Schizosaccharomyces pombe SPBC8E4.03, Putative agmatinase 2

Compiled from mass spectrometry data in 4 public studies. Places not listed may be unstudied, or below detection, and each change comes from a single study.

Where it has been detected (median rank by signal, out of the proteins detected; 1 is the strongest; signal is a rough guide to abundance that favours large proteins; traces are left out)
- cultured cells — rank 730 of 2400 (2 studies, 520 to 940)

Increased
- phosphate-free medium for 4 h vs before starvation, in Schizosaccharomyces pombe whole-cell lysates: 2.4x
- phosphate-free medium for 8 h vs before starvation, in Schizosaccharomyces pombe whole-cell lysates: 2x
- phosphate-free medium for 12 h vs before starvation, in Schizosaccharomyces pombe whole-cell lysates: 1.7x
- phosphate starvation for 12 h vs phosphate-replete medium, in culture medium of Schizosaccharomyces pombe cells grown in defined synthetic medium for 12 h: 1.5x (n=3)